Title: Saccharomyces cerevisiae CPT1 (Cholinephosphotransferase 1) [P17898]

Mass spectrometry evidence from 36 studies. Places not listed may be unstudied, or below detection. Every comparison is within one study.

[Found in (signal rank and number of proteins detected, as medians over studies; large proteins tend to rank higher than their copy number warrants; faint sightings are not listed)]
cultured cells  no. 1600 of 3700 (34 studies, middle half 1300 to 2000)

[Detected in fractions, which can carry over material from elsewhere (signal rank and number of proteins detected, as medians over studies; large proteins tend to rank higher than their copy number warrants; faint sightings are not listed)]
cultured cells, ER membranes, Elo3 immunoisolation  no. 76 of 2100 (1 study)
cultured cells, ER membranes, Rtn1 immunoisolation  no. 140 of 1600 (1 study)
cultured cells, 6,000 g pellet  no. 450 of 4000 (1 study)
cultured cells, carbonate-washed membranes  no. 460 of 2900 (1 study)
cultured cells, 3,000 g pellet  no. 550 of 3900 (1 study)
cultured cells, 1,000 g pellet  no. 570 of 3900 (1 study)
cultured cells, 12,000 g pellet  no. 560 of 3600 (1 study)
cultured cells, mitochondria  no. 740 of 4100 (1 study)
cultured cells, 24,000 g pellet  no. 970 of 3400 (1 study)

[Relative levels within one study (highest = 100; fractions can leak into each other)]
fractions of cultured cells: ER membranes, Rtn1 immunoisolation 100, carbonate-washed membranes 17, crude membranes 7, whole 3
fractions of cultured cells: 6,000 g pellet 100, 3,000 g pellet 93, 1,000 g pellet 80, 12,000 g pellet 57, down to 78,000 g pellet 7

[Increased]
Saccharomyces cerevisiae BY4741 cells grown in YPD | 41°C for 4 h vs 25°C, in wild-type | 1.6x (n=3)

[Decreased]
Saccharomyces cerevisiae chemostat cultures at dilution rate 0.2 per hour | nitrogen limitation (C/N 30) vs carbon limitation | 1.3x (n=2)
Saccharomyces cerevisiae chemostat cultures at dilution rate 0.2 per hour | nitrogen limitation (C/N 50) vs carbon limitation | 1.7x (n=2)
Saccharomyces cerevisiae chemostat cultures at dilution rate 0.2 per hour | nitrogen limitation (C/N 115) vs carbon limitation | 2.1x (n=2)
clarified lysate of Saccharomyces cerevisiae BY4742 cells from log-phase culture | desiccated and rehydrated soluble fraction vs total lysate | 13x (n=3)

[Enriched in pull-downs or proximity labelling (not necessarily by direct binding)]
anti-FLAG pull-downs from lysed mitochondria of Saccharomyces cerevisiae | Phb2-FLAG pull-down vs untagged wild-type control, LDS elution | quantified only in Phb2-FLAG (n=3)

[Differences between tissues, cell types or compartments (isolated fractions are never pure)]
Saccharomyces cerevisiae cells expressing Elo3 bait grown in SCD complete medium | Elo3-isolated ER membranes vs whole cell lysate | 35x higher (n=3)
Saccharomyces cerevisiae cells expressing Rtn1 bait grown in SCD complete medium | Rtn1-isolated ER membranes vs whole cell lysate | 29x higher (n=3)